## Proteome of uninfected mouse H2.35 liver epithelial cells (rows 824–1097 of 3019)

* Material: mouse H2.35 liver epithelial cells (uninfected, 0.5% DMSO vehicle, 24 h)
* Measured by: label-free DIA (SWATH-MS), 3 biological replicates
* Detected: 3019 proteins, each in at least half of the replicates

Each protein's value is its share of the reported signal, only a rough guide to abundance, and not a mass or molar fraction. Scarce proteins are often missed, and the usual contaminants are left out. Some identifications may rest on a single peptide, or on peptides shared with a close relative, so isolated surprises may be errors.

| gene | accession | name | abundance (ppm) | seen in |
| --- | --- | --- | --- | --- |
| Dhx15 | O35286 | ATP-dependent RNA helicase DHX15 | 91 | 3/3 |
| Nup93 | Q8BJ71 | Nuclear pore complex protein Nup93 | 91 | 3/3 |
| Hdac1 | O09106 | Histone deacetylase 1 | 91 | 3/3 |
| Ndufb3 | Q9CQZ6 | NADH dehydrogenase [ubiquinone] 1 beta subcomplex subunit 3 | 89 | 3/3 |
| Mrps34 | Q9JIK9 | Small ribosomal subunit protein mS34 | 89 | 3/3 |
| Srsf9 | Q9D0B0 | Serine/arginine-rich splicing factor 9 | 89 | 3/3 |
| Pin4 | Q9CWW6 | Peptidyl-prolyl cis-trans isomerase NIMA-interacting 4 | 89 | 3/3 |
| Prim2 | P33610 | DNA primase large subunit | 88 | 3/3 |
| Bcas2 | Q9D287 | Pre-mRNA-splicing factor SPF27 | 88 | 3/3 |
| Arpc5l | Q9D898 | Actin-related protein 2/3 complex subunit 5-like protein | 88 | 3/3 |
| Glul | P15105 | Glutamine synthetase | 88 | 3/3 |
| Atp13a1 | Q9EPE9 | Endoplasmic reticulum transmembrane helix translocase | 87 | 3/3 |
| B2m | P01887 | Beta-2-microglobulin | 87 | 3/3 |
| Tbc1d15 | Q9CXF4 | TBC1 domain family member 15 | 87 | 3/3 |
| Rab21 | P35282 | Ras-related protein Rab-21 | 87 | 3/3 |
| Nufip2 | Q5F2E7 | FMR1-interacting protein NUFIP2 | 87 | 3/3 |
| Sec23b | Q9D662 | Protein transport protein Sec23B | 86 | 3/3 |
| Cops2 | P61202 | COP9 signalosome complex subunit 2 | 86 | 3/3 |
| Rad21 | Q61550 | Double-strand-break repair protein rad21 homolog | 86 | 3/3 |
| Apmap | Q9D7N9 | Adipocyte plasma membrane-associated protein | 85 | 3/3 |
| Cox6b1 | P56391 | Cytochrome c oxidase subunit 6B1 | 85 | 3/3 |
| Lamb2 | Q61292 | Laminin subunit beta-2 | 85 | 3/3 |
| Pygb | Q8CI94 | Glycogen phosphorylase, brain form | 85 | 3/3 |
| Ptges3 | Q9R0Q7 | Prostaglandin E synthase 3 | 85 | 3/3 |
| Dynll1 | P63168 | Dynein light chain 1, cytoplasmic | 85 | 3/3 |
| Rab5a | Q9CQD1 | Ras-related protein Rab-5A | 85 | 3/3 |
| Gclc | P97494 | Glutamate--cysteine ligase catalytic subunit | 84 | 3/3 |
| Srrt | Q99MR6 | Serrate RNA effector molecule homolog | 84 | 3/3 |
| Cdc73 | Q8JZM7 | Parafibromin | 83 | 3/3 |
| Hmgn5 | Q9JL35 | High mobility group nucleosome-binding domain-containing protein 5 | 83 | 3/3 |
| Mrps22 | Q9CXW2 | Small ribosomal subunit protein mS22 | 83 | 3/3 |
| Pura | P42669 | Transcriptional activator protein Pur-alpha | 83 | 3/3 |
| Nup62 | Q63850 | Nuclear pore glycoprotein p62 | 83 | 3/3 |
| Nsfl1c | Q9CZ44 | NSFL1 cofactor p47 | 83 | 3/3 |
| Tradd | Q3U0V2 | Tumor necrosis factor receptor type 1-associated DEATH domain protein | 83 | 3/3 |
| Dr1 | Q91WV0 | Protein Dr1 | 83 | 3/3 |
| Cdk2 | P97377 | Cyclin-dependent kinase 2 | 83 | 3/3 |
| Mmut | P16332 | Methylmalonyl-CoA mutase, mitochondrial | 82 | 3/3 |
| Wasl | Q91YD9 | Actin nucleation-promoting factor WASL | 82 | 3/3 |
| Mrps27 | Q8BK72 | Small ribosomal subunit protein mS27 | 82 | 3/3 |
| Btf3l4 | Q9CQH7 | Transcription factor BTF3 homolog 4 | 82 | 3/3 |
| Hdlbp | Q8VDJ3 | Vigilin | 82 | 3/3 |
| Usp10 | P52479 | Ubiquitin carboxyl-terminal hydrolase 10 | 82 | 3/3 |
| Pdcd11 | Q6NS46 | Protein RRP5 homolog | 82 | 3/3 |
| Sh3gl1 | Q62419 | Endophilin-A2 | 82 | 3/3 |
| Dnaja3 | Q99M87 | DnaJ homolog subfamily A member 3, mitochondrial | 82 | 3/3 |
| Fads2 | Q9Z0R9 | Acyl-CoA 6-desaturase | 81 | 3/3 |
| Ddah2 | Q99LD8 | Putative hydrolase DDAH2 | 81 | 3/3 |
| Hspb8 | Q9JK92 | Heat shock protein beta-8 | 81 | 3/3 |
| Itpr3 | P70227 | Inositol 1,4,5-trisphosphate-gated calcium channel ITPR3 | 81 | 3/3 |
| Ppat | Q8CIH9 | Amidophosphoribosyltransferase | 81 | 3/3 |
| Bola2 | Q8BGS2 | BolA-like protein 2 | 81 | 3/3 |
| Adi1 | Q99JT9 | Acireductone dioxygenase | 81 | 3/3 |
| Arl2 | Q9D0J4 | ADP-ribosylation factor-like protein 2 | 81 | 3/3 |
| Pak1ip1 | Q9DCE5 | p21-activated protein kinase-interacting protein 1 | 80 | 3/3 |
| Acad9 | Q8JZN5 | Complex I assembly factor ACAD9, mitochondrial | 80 | 3/3 |
| Vbp1 | P61759 | Prefoldin subunit 3 | 80 | 3/3 |
| Prpf4 | Q9DAW6 | U4/U6 small nuclear ribonucleoprotein Prp4 | 80 | 3/3 |
| Hells | Q60848 | Lymphocyte-specific helicase | 80 | 3/3 |
| Nup153 | E9Q3G8 | Nuclear pore complex protein Nup153 | 80 | 3/3 |
| Nup54 | Q8BTS4 | Nuclear pore complex protein Nup54 | 80 | 3/3 |
| Adnp | Q9Z103 | Activity-dependent neuroprotector homeobox protein | 80 | 3/3 |
| Kpna3 | O35344 | Importin subunit alpha-4 | 79 | 3/3 |
| Mvd | Q99JF5 | Diphosphomevalonate decarboxylase | 79 | 3/3 |
| Ddx18 | Q8K363 | ATP-dependent RNA helicase DDX18 | 79 | 3/3 |
| Clptm1 | Q8VBZ3 | Putative lipid scramblase CLPTM1 | 79 | 3/3 |
| Hspa14 | Q99M31 | Heat shock 70 kDa protein 14 | 79 | 3/3 |
| Nenf | Q9CQ45 | Neudesin | 78 | 3/3 |
| Lpp | Q8BFW7 | Lipoma-preferred partner homolog | 78 | 3/3 |
| Arf6 | P62331 | ADP-ribosylation factor 6 | 78 | 3/3 |
| Dcps | Q9DAR7 | m7GpppX diphosphatase | 78 | 3/3 |
| Acot2 | Q9QYR9 | Acyl-coenzyme A thioesterase 2, mitochondrial | 78 | 3/3 |
| Cbr1 | P48758 | Carbonyl reductase [NADPH] 1 | 77 | 3/3 |
| Atp6v1g1 | Q9CR51 | V-type proton ATPase subunit G 1 | 77 | 3/3 |
| Ddx27 | Q921N6 | Probable ATP-dependent RNA helicase DDX27 | 77 | 3/3 |
| Gaa | P70699 | Lysosomal alpha-glucosidase | 77 | 3/3 |
| Far1 | Q922J9 | Fatty acyl-CoA reductase 1 | 77 | 3/3 |
| Rheb | Q921J2 | GTP-binding protein Rheb | 77 | 3/3 |
| Mrpl39 | Q9JKF7 | Large ribosomal subunit protein mL39 | 77 | 3/3 |
| Lsm8 | Q6ZWM4 | U6 snRNA-associated Sm-like protein LSm8 | 77 | 3/3 |
| Fam98b | Q80VD1 | Protein FAM98B | 77 | 3/3 |
| Itga5 | P11688 | Integrin alpha-5 | 77 | 3/3 |
| Ythdf3 | Q8BYK6 | YTH domain-containing family protein 3 | 77 | 3/3 |
| Uqcrh | P99028 | Cytochrome b-c1 complex subunit 6, mitochondrial | 77 | 3/3 |
| Mrps30 | Q9D0G0 | Large ribosomal subunit protein mL65 | 77 | 3/3 |
| Rbm10 | Q99KG3 | RNA-binding protein 10 | 77 | 3/3 |
| Flii | Q9JJ28 | Protein flightless-1 homolog | 76 | 3/3 |
| Ywhaz | P63101 | 14-3-3 protein zeta/delta | 76 | 3/3 |
| U2surp | Q6NV83 | U2 snRNP-associated SURP motif-containing protein | 76 | 3/3 |
| Emc7 | Q9EP72 | Endoplasmic reticulum membrane protein complex subunit 7 | 76 | 3/3 |
| Ccdc6 | D3YZP9 | Coiled-coil domain-containing protein 6 | 76 | 3/3 |
| Brix1 | Q9DCA5 | Ribosome biogenesis protein BRX1 homolog | 76 | 3/3 |
| Lnpep | Q8C129 | Leucyl-cystinyl aminopeptidase | 75 | 3/3 |
| Psmf1 | Q8BHL8 | Proteasome inhibitor PI31 subunit | 75 | 3/3 |
| Nup214 | Q80U93 | Nuclear pore complex protein Nup214 | 75 | 3/3 |
| Tubb4a | Q9D6F9 | Tubulin beta-4A chain | 75 | 3/3 |
| Impdh2 | P24547 | Inosine-5'-monophosphate dehydrogenase 2 | 75 | 3/3 |
| Hexim1 | Q8R409 | Protein HEXIM1 | 74 | 3/3 |
| Acsl5 | Q8JZR0 | Long-chain-fatty-acid--CoA ligase 5 | 74 | 3/3 |
| Copg2 | Q9QXK3 | Coatomer subunit gamma-2 | 74 | 3/3 |
| Bphl | Q8R164 | Serine hydrolase BPHL | 74 | 3/3 |
| Ndufa6 | Q9CQZ5 | NADH dehydrogenase [ubiquinone] 1 alpha subcomplex subunit 6 | 74 | 3/3 |
| Trappc3 | O55013 | Trafficking protein particle complex subunit 3 | 74 | 3/3 |
| Naa25 | Q8BWZ3 | N-alpha-acetyltransferase 25, NatB auxiliary subunit | 74 | 3/3 |
| Ndufb4 | Q9CQC7 | NADH dehydrogenase [ubiquinone] 1 beta subcomplex subunit 4 | 74 | 3/3 |
| Prpsap2 | Q8R574 | Phosphoribosyl pyrophosphate synthase-associated protein 2 | 73 | 3/3 |
| Pgm1 | Q9D0F9 | Phosphoglucomutase-1 | 73 | 3/3 |
| Phpt1 | Q9DAK9 | 14 kDa phosphohistidine phosphatase | 73 | 3/3 |
| Mrps31 | Q61733 | Small ribosomal subunit protein mS31 | 73 | 3/3 |
| Polr2b | Q8CFI7 | DNA-directed RNA polymerase II subunit RPB2 | 73 | 3/3 |
| Ptpn23 | Q6PB44 | Tyrosine-protein phosphatase non-receptor type 23 | 73 | 3/3 |
| Ncbp1 | Q3UYV9 | Nuclear cap-binding protein subunit 1 | 73 | 3/3 |
| Akr7a2 | Q8CG76 | Aflatoxin B1 aldehyde reductase member 2 | 73 | 3/3 |
| Txnrd1 | Q9JMH6 | Thioredoxin reductase 1, cytoplasmic | 73 | 3/3 |
| Rpia | P47968 | Ribose-5-phosphate isomerase | 73 | 3/3 |
| Rab35 | Q6PHN9 | Ras-related protein Rab-35 | 73 | 3/3 |
| Gstp1 | P19157 | Glutathione S-transferase P 1 | 72 | 3/3 |
| Gfpt1 | P47856 | Glutamine--fructose-6-phosphate aminotransferase [isomerizing] 1 | 72 | 3/3 |
| Gid8 | Q9D7M1 | Glucose-induced degradation protein 8 homolog | 72 | 3/3 |
| Ssna1 | Q9JJ94 | Microtubule nucleation factor SSNA1 | 72 | 3/3 |
| Scfd1 | Q8BRF7 | Sec1 family domain-containing protein 1 | 72 | 3/3 |
| Dnph1 | Q80VJ3 | 5-hydroxymethyl-dUMP N-hydrolase | 72 | 3/3 |
| Atp1b3 | P97370 | Sodium/potassium-transporting ATPase subunit beta-3 | 72 | 3/3 |
| Rrp9 | Q91WM3 | U3 small nucleolar RNA-interacting protein 2 | 72 | 3/3 |
| Arfip1 | G5E8V9 | Arfaptin-1 | 72 | 3/3 |
| Ap3b1 | Q9Z1T1 | AP-3 complex subunit beta-1 | 71 | 3/3 |
| Lama5 | Q61001 | Laminin subunit alpha-5 | 71 | 3/3 |
| Ykt6 | Q9CQW1 | Synaptobrevin homolog YKT6 | 71 | 3/3 |
| Fkbp8 | O35465 | Peptidyl-prolyl cis-trans isomerase FKBP8 | 71 | 3/3 |
| Dis3 | Q9CSH3 | Exosome complex exonuclease RRP44 | 71 | 3/3 |
| Stx12 | Q9ER00 | Syntaxin-12 | 71 | 3/3 |
| Rbm17 | Q8JZX4 | Splicing factor 45 | 71 | 3/3 |
| Ankfy1 | Q810B6 | Rabankyrin-5 | 70 | 3/3 |
| Plgrkt | Q9D3P8 | Plasminogen receptor (KT) | 70 | 3/3 |
| Nup35 | Q8R4R6 | Nucleoporin NUP35 | 69 | 3/3 |
| Hint2 | Q9D0S9 | Adenosine 5'-monophosphoramidase HINT2 | 69 | 3/3 |
| Mlec | Q6ZQI3 | Malectin | 69 | 3/3 |
| Glrx3 | Q9CQM9 | Glutaredoxin-3 | 69 | 3/3 |
| Hmox1 | P14901 | Heme oxygenase 1 | 69 | 3/3 |
| Metap1 | Q8BP48 | Methionine aminopeptidase 1 | 69 | 3/3 |
| Cttn | Q60598 | Src substrate cortactin | 69 | 3/3 |
| Rrs1 | Q9CYH6 | Ribosome biogenesis regulatory protein homolog | 69 | 3/3 |
| Sult1c2 | Q9D939 | Sulfotransferase 1C2 | 69 | 3/3 |
| Snrpg | P62309 | Small nuclear ribonucleoprotein G | 69 | 3/3 |
| Derl1 | Q99J56 | Derlin-1 | 69 | 3/3 |
| Map2k1 | P31938 | Dual specificity mitogen-activated protein kinase kinase 1 | 68 | 3/3 |
| Eif1 | P48024 | Eukaryotic translation initiation factor 1 | 68 | 3/3 |
| Ik | Q9Z1M8 | Protein Red | 68 | 3/3 |
| Bysl | O54825 | Bystin | 68 | 3/3 |
| Mdh1 | P14152 | Malate dehydrogenase, cytoplasmic | 68 | 3/3 |
| Hirip3 | Q8BLH7 | HIRA-interacting protein 3 | 68 | 3/3 |
| Trip10 | Q8CJ53 | Cdc42-interacting protein 4 | 68 | 3/3 |
| Zmpste24 | Q80W54 | CAAX prenyl protease 1 homolog | 68 | 3/3 |
| Tomm22 | Q9CPQ3 | Mitochondrial import receptor subunit TOM22 homolog | 67 | 3/3 |
| Ubap2l | Q80X50 | Ubiquitin-associated protein 2-like | 67 | 3/3 |
| Lmf2 | Q8C3X8 | Lipase maturation factor 2 | 67 | 3/3 |
| Ftsj3 | Q9DBE9 | pre-rRNA 2'-O-ribose RNA methyltransferase FTSJ3 | 67 | 3/3 |
| Gna11 | P21278 | Guanine nucleotide-binding protein subunit alpha-11 | 67 | 3/3 |
| Emc2 | Q9CRD2 | ER membrane protein complex subunit 2 | 67 | 3/3 |
| Rbm28 | Q8CGC6 | RNA-binding protein 28 | 67 | 3/3 |
| Por | P37040 | NADPH--cytochrome P450 reductase | 67 | 3/3 |
| Try10 | Q792Z1 | Trypsin 10 | 67 | 3/3 |
| Lrpap1 | P55302 | Alpha-2-macroglobulin receptor-associated protein | 67 | 3/3 |
| Rabep2 | Q91WG2 | Rab GTPase-binding effector protein 2 | 67 | 3/3 |
| Nhp2 | Q9CRB2 | H/ACA ribonucleoprotein complex subunit 2 | 66 | 3/3 |
| Akr1c14 | Q91WT7 | 3-alpha-hydroxysteroid dehydrogenase type 1 | 66 | 3/3 |
| Gtf2f2 | Q8R0A0 | General transcription factor IIF subunit 2 | 66 | 3/3 |
| Grhpr | Q91Z53 | Glyoxylate reductase/hydroxypyruvate reductase | 66 | 3/3 |
| Ssb | P32067 | Lupus La protein homolog | 66 | 3/3 |
| Ppp3ca | P63328 | Protein phosphatase 3 catalytic subunit alpha | 66 | 3/3 |
| Lrrfip1 | Q3UZ39 | Leucine-rich repeat flightless-interacting protein 1 | 66 | 3/3 |
| Slc2a1 | P17809 | Solute carrier family 2, facilitated glucose transporter member 1 | 66 | 3/3 |
| Pfdn5 | Q9WU28 | Prefoldin subunit 5 | 66 | 3/3 |
| Fkbp9 | Q9Z247 | Peptidyl-prolyl cis-trans isomerase FKBP9 | 65 | 3/3 |
| Tm9sf4 | Q8BH24 | Transmembrane 9 superfamily member 4 | 65 | 3/3 |
| Ppp1r10 | Q80W00 | Serine/threonine-protein phosphatase 1 regulatory subunit 10 | 65 | 3/3 |
| Ppme1 | Q8BVQ5 | Protein phosphatase methylesterase 1 | 65 | 3/3 |
| Hibadh | Q99L13 | 3-hydroxyisobutyrate dehydrogenase, mitochondrial | 65 | 3/3 |
| Nifk | Q91VE6 | MKI67 FHA domain-interacting nucleolar phosphoprotein | 65 | 3/3 |
| Igf2r | Q07113 | Cation-independent mannose-6-phosphate receptor | 65 | 3/3 |
| Cotl1 | Q9CQI6 | Coactosin-like protein | 65 | 3/3 |
| Thoc3 | Q8VE80 | THO complex subunit 3 | 65 | 3/3 |
| Sec63 | Q8VHE0 | Translocation protein SEC63 homolog | 65 | 3/3 |
| Ethe1 | Q9DCM0 | Persulfide dioxygenase ETHE1, mitochondrial | 65 | 3/3 |
| Cops5 | O35864 | COP9 signalosome complex subunit 5 | 65 | 3/3 |
| Mrps7 | Q80X85 | Small ribosomal subunit protein uS7m | 65 | 3/3 |
| Col4a2 | P08122 | Collagen alpha-2(IV) chain | 65 | 3/3 |
| Cbx1 | P83917 | Chromobox protein homolog 1 | 65 | 3/3 |
| Hmgcl | P38060 | Hydroxymethylglutaryl-CoA lyase, mitochondrial | 65 | 3/3 |
| Nisch | Q80TM9 | Nischarin | 64 | 3/3 |
| Slc16a1 | P53986 | Monocarboxylate transporter 1 | 64 | 3/3 |
| Dnttip2 | Q8R2M2 | Deoxynucleotidyltransferase terminal-interacting protein 2 | 63 | 3/3 |
| Myo1e | E9Q634 | Unconventional myosin-Ie | 63 | 3/3 |
| Efl1 | Q8C0D5 | Elongation factor-like GTPase 1 | 63 | 3/3 |
| Hmbs | P22907 | Porphobilinogen deaminase | 63 | 3/3 |
| Mrps5 | Q99N87 | Small ribosomal subunit protein uS5m | 63 | 3/3 |
| Nop14 | Q8R3N1 | Nucleolar protein 14 | 63 | 3/3 |
| Chmp5 | Q9D7S9 | Charged multivesicular body protein 5 | 62 | 3/3 |
| Wasf2 | Q8BH43 | Actin-binding protein WASF2 | 62 | 3/3 |
| Nup58 | Q8R332 | Nucleoporin p58/p45 | 62 | 3/3 |
| Mydgf | Q9CPT4 | Myeloid-derived growth factor | 62 | 3/3 |
| Pdxk | Q8K183 | Pyridoxal kinase | 62 | 3/3 |
| Acot9 | Q9R0X4 | Acyl-coenzyme A thioesterase 9, mitochondrial | 62 | 3/3 |
| Mphosph10 | Q810V0 | U3 small nucleolar ribonucleoprotein protein MPP10 | 62 | 3/3 |
| Nudt5 | Q9JKX6 | ADP-sugar pyrophosphatase | 62 | 3/3 |
| Nup88 | Q8CEC0 | Nuclear pore complex protein Nup88 | 62 | 3/3 |
| Mat2a | Q3THS6 | S-adenosylmethionine synthase isoform type-2 | 62 | 3/3 |
| Gstm2 | P15626 | Glutathione S-transferase Mu 2 | 61 | 3/3 |
| Cstf1 | Q99LC2 | Cleavage stimulation factor subunit 1 | 61 | 3/3 |
| Actn4 | P57780 | Alpha-actinin-4 | 61 | 3/3 |
| Cops8 | Q8VBV7 | COP9 signalosome complex subunit 8 | 61 | 3/3 |
| Rps15a | P62245 | Small ribosomal subunit protein uS8 | 61 | 3/3 |
| Eci1 | P42125 | Enoyl-CoA delta isomerase 1, mitochondrial | 61 | 2/3 |
| Larp4b | Q6A0A2 | La-related protein 4B | 60 | 3/3 |
| Txlna | Q6PAM1 | Alpha-taxilin | 60 | 3/3 |
| Nqo1 | Q64669 | NAD(P)H dehydrogenase [quinone] 1 | 60 | 3/3 |
| Ptgfrn | Q9WV91 | Prostaglandin F2 receptor negative regulator | 60 | 3/3 |
| Mrpl41 | Q9CQN7 | Large ribosomal subunit protein mL41 | 60 | 3/3 |
| Mavs | Q8VCF0 | Mitochondrial antiviral-signaling protein | 60 | 3/3 |
| Creld2 | Q9CYA0 | Protein disulfide isomerase Creld2 | 60 | 3/3 |
| Mrps6 | P58064 | Small ribosomal subunit protein bS6m | 59 | 3/3 |
| Zfr | O88532 | Zinc finger RNA-binding protein | 59 | 3/3 |
| Urod | P70697 | Uroporphyrinogen decarboxylase | 59 | 3/3 |
| Stbd1 | Q8C7E7 | Starch-binding domain-containing protein 1 | 59 | 3/3 |
| Cpsf7 | Q8BTV2 | Cleavage and polyadenylation specificity factor subunit 7 | 59 | 3/3 |
| Gpkow | Q56A08 | G-patch domain and KOW motifs-containing protein | 59 | 3/3 |
| Arpc5 | Q9CPW4 | Actin-related protein 2/3 complex subunit 5 | 59 | 3/3 |
| Rab5b | P61021 | Ras-related protein Rab-5B | 59 | 3/3 |
| Slc25a20 | Q9Z2Z6 | Mitochondrial carnitine/acylcarnitine carrier protein | 59 | 3/3 |
| Pbdc1 | Q9D0B6 | Protein PBDC1 | 59 | 3/3 |
| Q3U6N9 | Q3U6N9 | UPF0488 protein C8orf33 homolog | 59 | 3/3 |
| Ppp1r12a | Q9DBR7 | Protein phosphatase 1 regulatory subunit 12A | 59 | 3/3 |
| Cpne3 | Q8BT60 | Copine-3 | 58 | 3/3 |
| Ppwd1 | Q8CEC6 | Peptidylprolyl isomerase domain and WD repeat-containing protein 1 | 58 | 3/3 |
| Chaf1a | Q9QWF0 | Chromatin assembly factor 1 subunit A | 58 | 3/3 |
| Rras2 | P62071 | Ras-related protein R-Ras2 | 58 | 3/3 |
| Nfs1 | Q9Z1J3 | Cysteine desulfurase | 58 | 3/3 |
| Ahctf1 | Q8CJF7 | Protein ELYS | 58 | 3/3 |
| Gtpbp1 | O08582 | GTP-binding protein 1 | 57 | 3/3 |
| Ccdc22 | Q9JIG7 | Coiled-coil domain-containing protein 22 | 57 | 3/3 |
| Dhrs1 | Q99L04 | Dehydrogenase/reductase SDR family member 1 | 57 | 3/3 |
| Pgm2 | Q7TSV4 | Phosphopentomutase | 57 | 3/3 |
| Ubr4 | A2AN08 | E3 ubiquitin-protein ligase UBR4 | 57 | 3/3 |
| Ndufs7 | Q9DC70 | NADH dehydrogenase [ubiquinone] iron-sulfur protein 7, mitochondrial | 57 | 3/3 |
| Vps36 | Q91XD6 | Vacuolar protein-sorting-associated protein 36 | 57 | 3/3 |
| Gatd3 | Q9D172 | Glutamine amidotransferase-like class 1 domain-containing protein 3, mitochondrial | 57 | 3/3 |
| Actr10 | Q9QZB7 | Actin-related protein 10 | 57 | 3/3 |
| Tcea1 | P10711 | Transcription elongation factor A protein 1 | 57 | 3/3 |
| Trip6 | Q9Z1Y4 | Thyroid receptor-interacting protein 6 | 57 | 3/3 |
| Tiprl | Q8BH58 | TIP41-like protein | 57 | 3/3 |
| Utp14a | Q640M1 | U3 small nucleolar RNA-associated protein 14 homolog A | 57 | 3/3 |
| Ptcd3 | Q14C51 | Small ribosomal subunit protein mS39 | 57 | 3/3 |
| Sec24b | Q80ZX0 | Sec24-related gene family, member B (S. cerevisiae) | 57 | 3/3 |
| Dcaf13 | Q6PAC3 | DDB1- and CUL4-associated factor 13 | 56 | 3/3 |
| Tsr1 | Q5SWD9 | Pre-rRNA-processing protein TSR1 homolog | 56 | 3/3 |
| Acsl4 | Q9QUJ7 | Long-chain-fatty-acid--CoA ligase 4 | 56 | 3/3 |
| Aldh1l2 | Q8K009 | Mitochondrial 10-formyltetrahydrofolate dehydrogenase | 56 | 3/3 |
| Trir | Q9D735 | Telomerase RNA component interacting RNase | 56 | 3/3 |
| Fhod1 | Q6P9Q4 | FH1/FH2 domain-containing protein 1 | 56 | 3/3 |
| Tsfm | Q9CZR8 | Elongation factor Ts, mitochondrial | 56 | 3/3 |
| Pigs | Q6PD26 | GPI-anchor transamidase component PIGS | 56 | 3/3 |
| Plaa | P27612 | Phospholipase A-2-activating protein | 56 | 3/3 |
| Psip1 | Q99JF8 | PC4 and SFRS1-interacting protein | 56 | 3/3 |
| Mrpl50 | Q8VDT9 | Large ribosomal subunit protein mL50 | 56 | 3/3 |
| Mcm6 | P97311 | DNA replication licensing factor MCM6 | 56 | 3/3 |
| Stam2 | O88811 | Signal transducing adapter molecule 2 | 56 | 3/3 |
| Znf706 | Q9D115 | Zinc finger protein 706 | 56 | 3/3 |
| Gtf2f1 | Q3THK3 | General transcription factor IIF subunit 1 | 55 | 3/3 |
| Polr2e | Q80UW8 | DNA-directed RNA polymerases I, II, and III subunit RPABC1 | 55 | 3/3 |
| Psme2 | P97372 | Proteasome activator complex subunit 2 | 55 | 3/3 |
| Plscr1 | Q9JJ00 | Phospholipid scramblase 1 | 55 | 3/3 |
| Trnt1 | Q8K1J6 | CCA tRNA nucleotidyltransferase 1, mitochondrial | 55 | 3/3 |
| Ppp1cb | P62141 | Serine/threonine-protein phosphatase PP1-beta catalytic subunit | 55 | 3/3 |
| Gtpbp4 | Q99ME9 | GTP-binding protein 4 | 55 | 3/3 |